# GMP1, GDP-D-mannose pyrophosphorylase in Glycine max

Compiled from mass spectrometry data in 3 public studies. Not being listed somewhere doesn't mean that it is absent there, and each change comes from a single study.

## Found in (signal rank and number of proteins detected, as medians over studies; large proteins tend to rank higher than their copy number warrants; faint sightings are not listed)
leaf | rank 930 of 7200 (1 study)
alternative protein food | rank 980 of 4300 (1 study)
root | rank 1600 of 5500 (1 study)